**Wdhd1 WD repeat and HMG-box DNA-binding protein 1, Rattus norvegicus**

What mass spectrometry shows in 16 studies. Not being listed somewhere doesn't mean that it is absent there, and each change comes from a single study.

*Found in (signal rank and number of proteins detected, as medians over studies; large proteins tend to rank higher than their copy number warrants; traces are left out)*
heart primordium — #840 of 7200 (1 study)
astrocytes — #670 of 3700 (1 study)
primitive heart tube — #1500 of 7100 (1 study)
thymus — #1100 of 3800 (1 study)
INS-1E cells — #2600 of 10000 (1 study)
INS-1 cells — #2100 of 5000 (1 study)
Sertoli cells — #2100 of 4400 (1 study)
PC12 cells — #2200 of 3700 (2 studies, 2000 to 2400)
spermatocytes — #2400 of 4300 (1 study)
R28 cells — #2500 of 4200 (1 study)
cultured neuronal cells — #3200 of 6300 (1 study)
spermatids — #2700 of 4200 (1 study)

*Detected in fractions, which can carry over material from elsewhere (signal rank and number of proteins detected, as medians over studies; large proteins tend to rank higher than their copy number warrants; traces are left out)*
INS-1E cells, cytoplasm — #1800 of 6800 (1 study)
INS-1E cells, membranes — #2800 of 9300 (1 study)

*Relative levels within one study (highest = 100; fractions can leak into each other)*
fractions of INS-1E cells: cytoplasm 100, whole 63, membranes 49, nucleus 24

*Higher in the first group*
colonic epithelial cells isolated from male Wistar Munich rats; bile acid diet (1% w/w, 10 days) vs control diet: 1.4× (n=5)
neonatal rat ventricular myocytes in culture; Tbx18 transduction vs GFP transduction: 1.4× (n=5)

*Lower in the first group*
rat INS-1E insulinoma cells; thapsigargin 200 nM (24 h) vs untreated: 1.4× (n=2)
membrane-enriched fraction of rat L6 myoblast cell line differentiated into myotubes; 1 day of differentiation vs undifferentiated myoblasts: 1.3× (n=3)
membrane-enriched fraction of rat L6 myoblast cell line differentiated into myotubes; 3 days of differentiation vs undifferentiated myoblasts: 1.5× (n=3)
rat alveolar macrophage NR8383 cells; iE-DAP (24 h) vs untreated: 1.7× (n=4)
rat RCS chondrosarcoma cells; Torin1 vs untreated, Fam134a knockout: 1.6× (n=4)
rat RCS chondrosarcoma cells; Torin1 vs untreated, Tex264 knockout: 1.6× (n=4)

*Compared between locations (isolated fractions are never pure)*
Rattus norvegicus INS-1E cells; membrane fraction vs total lysate: 1.5× lower (n=3)
Rattus norvegicus INS-1E cells; nucleus vs total lysate: 2.7× lower (n=3)